Title: Pcca (Propionyl-CoA carboxylase alpha chain, mitochondrial) in Mus musculus [Q91ZA3] (entries 1 to 236 of 473)

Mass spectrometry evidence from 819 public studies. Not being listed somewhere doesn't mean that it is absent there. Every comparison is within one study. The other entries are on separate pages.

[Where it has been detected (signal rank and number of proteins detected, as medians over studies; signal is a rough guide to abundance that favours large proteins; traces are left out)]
  kidney tubules [no. 120 of 6100 (2 studies)]
  brown adipose tissue [no. 110 of 3800 (12 studies, middle half 81 to 140)]
  adipose tissue [no. 160 of 6500 (1 study)]
  gastric epithelial cells [no. 150 of 4400 (1 study)]
  kidney [no. 180 of 4800 (28 studies, middle half 120 to 240)]
  diaphragm [no. 220 of 6100 (1 study)]
  colon epithelium (Mus musculus with Citrobacter rodentium) [no. 230 of 6300 (1 study)]
  alveolar type 2 cells [no. 180 of 3700 (1 study)]
  submandibular gland [no. 200 of 3900 (1 study)]
  left ventricle [no. 230 of 4600 (7 studies, 110 to 640)]
  left atrium [no. 250 of 5300 (2 studies, 240 to 260)]
  right ventricle [no. 240 of 4800 (4 studies, 170 to 670)]
  lacrimal gland [no. 140 of 1500 (1 study)]
  type II pneumocytes [no. 140 of 1600 (1 study)]
  right atrium [no. 270 of 5500 (2 studies, 250 to 300)]
  colon epithelial cells [no. 310 of 5800 (4 studies, 220 to 350)]
  pancreas [no. 300 of 4800 (4 studies, 140 to 480)]
  muscle-tendon junction [no. 250 of 3400 (1 study)]
  cardiomyocytes [no. 180 of 1600 (4 studies, 59 to 230)]
  hepatocytes [no. 270 of 3600 (6 studies, 79 to 1200)]
  heart infarct border zone [no. 240 of 2900 (1 study)]
  gonadal adipose tissue [no. 380 of 6400 (1 study)]
  heart [no. 280 of 3300 (39 studies, middle half 200 to 340)]
  heart left ventricle [no. 240 of 2500 (8 studies, middle half 210 to 260)]
  liver [no. 330 of 4400 (98 studies, middle half 260 to 510)]
  subcutaneous adipose tissue [no. 390 of 6200 (2 studies, 330 to 440)]
  visceral adipose tissue [no. 410 of 6300 (2 studies, 360 to 460)]
  pancreatic beta cells [no. 270 of 2700 (2 studies, 120 to 430)]
  epididymal white adipose tissue [no. 360 of 4800 (5 studies, 160 to 880)]
  kidney (Mus musculus with Mouse kidney parvovirus) [no. 240 of 2100 (1 study)]
  rectus femoris muscle [no. 280 of 2700 (1 study)]
  cortical astrocytes [no. 450 of 6500 (1 study)]
  kidney cortex [no. 230 of 1700 (2 studies, 170 to 300)]
  muscle [no. 330 of 3500 (3 studies, 240 to 370)]
  trachea [no. 200 of 1300 (1 study)]
  subcutaneous white adipose tissue [no. 460 of 6100 (3 studies, 440 to 570)]
  stomach [no. 530 of 7700 (3 studies, 510 to 1800)]
  astrocytes [no. 530 of 6800 (2 studies, 370 to 700)]
  distal colon [no. 500 of 6000 (1 study)]
  sublingual gland [no. 410 of 3900 (1 study)]
  frontal cortex [no. 490 of 5400 (2 studies, 430 to 540)]
  skeletal muscle [no. 380 of 3300 (15 studies, middle half 280 to 700)]
  thoracic aorta [no. 480 of 4400 (2 studies, 180 to 770)]
  gonadal white adipocytes [no. 640 of 7600 (1 study)]
  proximal colon [no. 580 of 5900 (1 study)]
  thalamus [no. 710 of 8800 (1 study)]
  pancreatic islets [no. 570 of 5700 (6 studies, 530 to 710)]
  olfactory bulb [no. 460 of 3600 (3 studies, 360 to 660)]
  primary hepatocytes [no. 550 of 4900 (2 studies, 460 to 630)]
  brain endothelial cells [no. 440 of 3100 (7 studies, 210 to 870)]
  glomeruli [no. 820 of 9700 (1 study)]
  intestinal epithelial cells [no. 720 of 7300 (1 study)]
  cortical cultures [no. 550 of 4200 (1 study)]
  quadriceps muscle [no. 480 of 3100 (3 studies, 390 to 820)]
  skeletal muscle fibers [no. 330 of 1500 (3 studies, 240 to 930)]
  gastrocnemius muscle [no. 450 of 2700 (7 studies, 370 to 840)]
  extensor digitorum longus muscle [no. 510 of 3400 (2 studies, 440 to 580)]
  N9 microglia [no. 700 of 6300 (1 study)]
  kidney glomerulus [no. 830 of 8800 (1 study)]
  soleus muscle [no. 460 of 2700 (9 studies, middle half 380 to 520)]
  forebrain [no. 620 of 4700 (2 studies, 310 to 920)]
  mixed forebrain culture [no. 520 of 3300 (1 study)]
  prefrontal cortex [no. 690 of 5600 (4 studies, 530 to 870)]
  splenic red pulp macrophages [no. 740 of 6400 (1 study)]
  cortical cultures (Mus musculus with Human alphaherpesvirus 1) [no. 600 of 4100 (1 study)]
  MIN6 cells [no. 700 of 5600 (2 studies, 630 to 770)]
  Purkinje cells [no. 480 of 2600 (1 study)]
  ovary [no. 780 of 6900 (2 studies, 660 to 900)]
  gonadal white adipose tissue [no. 310 of 1000 (1 study)]
  colon absorptive progenitor cells [no. 390 of 1600 (1 study)]
  activated CD4+ T cells [no. 660 of 4600 (2 studies, 650 to 680)]
  triceps brachii muscle [no. 440 of 2000 (1 study)]
  Y1 cells [no. 580 of 3400 (1 study)]
  large intestine [no. 880 of 7300 (1 study)]
  glomerulus [no. 670 of 4200 (5 studies, 200 to 1100)]
  midbrain [no. 740 of 5100 (1 study)]
  lung [no. 750 of 5000 (22 studies, middle half 460 to 990)]
  reprogrammed hepatocytes [no. 660 of 3800 (1 study)]
  spinal cord stem cell cultures [no. 750 of 4900 (1 study)]
  colon crypt stem cells [no. 430 of 1600 (1 study)]
  neural stem cells [no. 680 of 4000 (3 studies, 300 to 2700)]
  Th17 cells [no. 830 of 6000 (1 study)]
  aorta [no. 560 of 2800 (6 studies, 500 to 890)]
  cecum [no. 700 of 4200 (1 study)]
  circle of Willis [no. 690 of 4000 (1 study)]
  aortic root [no. 550 of 2400 (1 study)]
  hippocampus [no. 730 of 4200 (44 studies, middle half 570 to 970)]
  striatum [no. 790 of 4900 (10 studies, middle half 590 to 980)]
  colon enterocytes [no. 440 of 1500 (1 study)]
  tibialis anterior muscle [no. 510 of 2000 (3 studies, 440 to 700)]
  mini-oocytes [no. 900 of 6000 (1 study)]
  naive CD4+ T cells [no. 720 of 3800 (3 studies, 620 to 1800)]
  pancreatic epithelial cells [no. 880 of 5400 (1 study)]
  testis [no. 870 of 5200 (9 studies, middle half 710 to 1300)]
  cerebral cortex [no. 840 of 4800 (14 studies, middle half 600 to 1000)]
  brainstem [no. 710 of 3300 (1 study)]
  podocytes [no. 920 of 5500 (2 studies, 630 to 1200)]
  hippocampal neurons [no. 1100 of 7300 (2 studies, 800 to 1300)]
  intestinal crypts [no. 770 of 3800 (2 studies, 520 to 1000)]
  Hoxb8-FL cells [no. 640 of 2600 (1 study)]
  germinal vesicle oocytes [no. 780 of 3800 (2 studies, 660 to 890)]
  corpus callosum [no. 920 of 5100 (2 studies, 900 to 940)]
  microglia [no. 1000 of 6000 (9 studies, middle half 840 to 1100)]
  dentate gyrus [no. 810 of 3800 (2 studies, 650 to 980)]
  full-grown oocytes [no. 750 of 3200 (2 studies, 520 to 980)]
  γδT17 cells [no. 1000 of 6100 (1 study)]
  ileum [no. 1000 of 6100 (1 study)]
  cerebral microvessels [no. 650 of 2300 (1 study)]
  muscle stem cells [no. 1100 of 5900 (2 studies, 810 to 1300)]
  mesangial cells [no. 810 of 3500 (1 study)]
  dorsal root ganglion macrophages [no. 600 of 1900 (1 study)]
  brain [no. 930 of 4400 (44 studies, middle half 590 to 1200)]
  hematopoietic stem cells [no. 1000 of 5100 (2 studies, 820 to 1200)]
  cortex [no. 920 of 4200 (3 studies, 830 to 1000)]
  colon [no. 820 of 3300 (12 studies, middle half 750 to 990)]
  tendon [no. 780 of 3000 (2 studies, 360 to 1200)]
  bone marrow-derived dendritic cells (Mus musculus with Murine coronavirus) [no. 730 of 2600 (1 study)]
  hypothalamus [no. 1000 of 5000 (8 studies, middle half 820 to 1100)]
  small intestine epithelium [no. 960 of 4200 (2 studies, 850 to 1100)]
  colon (Mus musculus with Citrobacter rodentium) [no. 1000 of 4700 (1 study)]
  late 2-cell embryo [no. 1100 of 5200 (2 studies, 940 to 1200)]
  EpH4 cells [no. 630 of 1800 (1 study)]
  ventral tegmental area [no. 840 of 3200 (1 study)]
  hematopoietic progenitor cells [no. 1200 of 6600 (1 study)]
  late 1-cell embryo [no. 1100 of 5200 (2 studies, 990 to 1200)]
  preosteoclasts [no. 1100 of 5600 (1 study)]
  liver-recruited macrophages [no. 1000 of 4600 (1 study)]
  glomerular endothelial cells [no. 960 of 4000 (1 study)]
  MII oocytes [no. 1100 of 5200 (3 studies, 580 to 1200)]
  oocytes [no. 690 of 2000 (8 studies, middle half 420 to 940)]
  B16-F10 cells [no. 1300 of 7400 (1 study)]
  ML-1 cells [no. 1300 of 7000 (1 study)]
  superior mesenteric artery [no. 780 of 2400 (1 study)]
  Paneth cells (Mus musculus with Salmonella enterica) [no. 1100 of 4600 (1 study)]
  colon secretory progenitor cells [no. 530 of 1100 (1 study)]
  embryo head [no. 1400 of 7400 (1 study)]
  cortico-hippocampal neurons [no. 980 of 3800 (1 study)]
  3T3-L1 adipocytes [no. 870 of 3000 (1 study)]
  neuroblastoma tumor [no. 1500 of 8200 (2 studies, 1400 to 1500)]
  peritoneal macrophages [no. 1300 of 6800 (1 study)]
  middle cerebral artery [no. 530 of 1100 (1 study)]
  1-cell embryo [no. 730 of 2000 (2 studies, 510 to 940)]
  lineage-negative bone marrow cells [no. 1000 of 4000 (1 study)]
  B cells [no. 1300 of 6000 (3 studies, 930 to 1500)]
  liver sinusoidal endothelial cells [no. 1400 of 6500 (1 study)]
  Paneth cells [no. 1100 of 4600 (1 study)]
  spleen B cells [no. 1300 of 5900 (2 studies, 1200 to 1400)]
  aortic arch [no. 750 of 1900 (2 studies, 700 to 790)]
  nucleus accumbens [no. 730 of 1900 (3 studies, 620 to 930)]
  intestine [no. 1300 of 6000 (4 studies, 660 to 4600)]
  morula [no. 990 of 3300 (3 studies, 920 to 1200)]
  cerebellum [no. 1200 of 4500 (10 studies, middle half 1100 to 1400)]
  sperm [no. 1100 of 4200 (3 studies, 560 to 1200)]
  small intestine [no. 1400 of 6000 (2 studies, 1100 to 1600)]
  spinal cord macrophages [no. 1600 of 8400 (1 study)]
  inhibitory forebrain neurons [no. 1100 of 3800 (1 study)]
  marginal zone B cells [no. 1300 of 4900 (1 study)]
  splenic marginal zone B cells [no. 1300 of 4900 (1 study)]
  T cells [no. 1400 of 6100 (3 studies, 1300 to 4100)]
  medial prefrontal cortex [no. 890 of 2400 (1 study)]
  jejunum [no. 1400 of 5400 (3 studies, 1300 to 2000)]
  spleen [no. 1500 of 7000 (10 studies, middle half 1000 to 1700)]
  2-cell embryo [no. 790 of 1800 (2 studies, 650 to 930)]
  monocytic MDSCs [no. 800 of 1900 (1 study)]
  blood progenitor cells [no. 1700 of 8300 (1 study)]
  lymph node T cells [no. 1600 of 7000 (1 study)]
  spinal cord [no. 1100 of 3300 (5 studies, 560 to 1800)]
  8-cell embryo [no. 820 of 1900 (4 studies, 570 to 1200)]
  peritoneal exudate cells [no. 1300 of 4700 (1 study)]
  cecal submucosal edema [no. 870 of 2100 (1 study)]
  cultured microglia [no. 1600 of 7000 (1 study)]
  alveolar macrophages [no. 1200 of 4000 (1 study)]
  peritoneal mast cells [no. 1300 of 4700 (1 study)]
  naive CD8+ T cells [no. 1300 of 4700 (2 studies, 1100 to 1500)]
  4-cell embryo [no. 880 of 2000 (3 studies, 590 to 1200)]
  lung neutrophils [no. 1200 of 3800 (1 study)]
  Hoxb8-derived macrophages [no. 1400 of 5100 (2 studies)]
  skin [no. 1500 of 5400 (2 studies, 990 to 1900)]
  bone marrow inflammatory monocytes [no. 1600 of 6700 (1 study)]
  thymus [no. 1800 of 7900 (2 studies, 1500 to 2100)]
  AML cells [no. 1500 of 5600 (1 study)]
  colonic mucus [no. 790 of 1500 (1 study)]
  cortical GFP-negative cells [no. 1300 of 3900 (2 studies)]
  hepatoma cells [no. 1900 of 8600 (1 study)]
  embryonic cerebral cortex [no. 1600 of 6200 (2 studies, 1500 to 1700)]
  NSC-34 cells [no. 1600 of 6300 (1 study)]
  small mesenteric artery [no. 670 of 1100 (1 study)]
  CGR8 cells [no. 1600 of 6000 (1 study)]
  flexor digitorum brevis muscle [no. 840 of 1700 (1 study)]
  blastocyst [no. 1400 of 4300 (4 studies, 1100 to 1900)]
  Ba/F3 cells [no. 1500 of 4900 (3 studies, 1300 to 2400)]
  abscess interface (Mus musculus with Staphylococcus aureus) [no. 1000 of 2200 (1 study)]
  lymph node fibroblastic reticular cells [no. 1100 of 2800 (1 study)]
  GT1-7 cells [no. 1300 of 3700 (1 study)]
  osteoclasts [no. 1300 of 3400 (1 study)]
  bone marrow-derived macrophages [no. 1400 of 4300 (12 studies, middle half 940 to 1600)]
  cortical neurons (Mus musculus with West Nile virus) [no. 1500 of 4800 (1 study)]
  prostate [no. 1200 of 3100 (2 studies, 1000 to 1400)]
  lung fibroblasts [no. 1800 of 7100 (1 study)]
  intestinal organoids [no. 1500 of 4600 (3 studies, 1300 to 2300)]
  dorsal root ganglion [no. 1900 of 7900 (3 studies, 550 to 2300)]
  somites [no. 1900 of 7500 (1 study)]
  Th2 cells [no. 1900 of 7200 (2 studies, 1500 to 2200)]
  posterior presomitic mesoderm [no. 1900 of 7400 (1 study)]
  MH22a cells [no. 1800 of 6300 (1 study)]
  oocytes and preimplantation embryos [no. 1100 of 2600 (1 study)]
  activated B cells [no. 2000 of 7800 (2 studies, 1900 to 2100)]
  LLC cells [no. 1700 of 5500 (1 study)]
  metaphase II oocytes [no. 920 of 1600 (1 study)]
  cortical neurons [no. 1700 of 5500 (7 studies, 1300 to 2500)]
  neural retina [no. 1800 of 6200 (2 studies, 1100 to 2400)]
  fibroblasts [no. 1800 of 6400 (2 studies, 1100 to 2500)]
  preMegE bone marrow progenitors [no. 1500 of 4200 (1 study)]
  cardiac outflow tract [no. 1800 of 6200 (1 study)]
  lung tumor [no. 1600 of 5000 (2 studies, 1100 to 2200)]
  bone marrow-derived dendritic cells [no. 1200 of 2900 (2 studies, 680 to 1800)]
  IMG microglial cells [no. 2000 of 7700 (2 studies, 1700 to 2400)]
  embryo [no. 1700 of 5400 (2 studies, 830 to 2600)]
  forebrain excitatory neurons [no. 1600 of 4700 (1 study)]
  hippocampal graft (Homo sapiens with Mus musculus) [no. 2000 of 7600 (1 study)]
  C2C12 myotubes [no. 1400 of 3700 (4 studies, 980 to 1700)]
  bEnd.3 cells [no. 1700 of 5300 (2 studies)]
  hippocampal CA pyramidal cell layer [no. 1400 of 3800 (1 study)]
  immortalized macrophages [no. 1400 of 3400 (2 studies, 980 to 1800)]
  preCFU-E bone marrow progenitors [no. 1600 of 4400 (1 study)]
  caudate putamen [no. 920 of 1500 (1 study)]
  RAW264.7 cells (Mus musculus with Streptococcus suis) [no. 1300 of 2800 (1 study)]
  AML12 cells [no. 1500 of 4100 (3 studies, 1300 to 1700)]
  RAW264.7 cells [no. 1700 of 5300 (3 studies, 1200 to 1900)]
  retinal progenitor cells [no. 1700 of 4700 (1 study)]
  CD8+ T cells [no. 2000 of 6700 (11 studies, middle half 1700 to 2400)]
  CD4+ T cells [no. 2100 of 7100 (7 studies, 710 to 3000)]
  bone marrow [no. 2000 of 6200 (3 studies, 940 to 2300)]
  back skin [no. 1500 of 3600 (1 study)]
  liver endothelial cells [no. 1600 of 4100 (1 study)]
  anterior presomitic mesoderm [no. 2200 of 7500 (1 study)]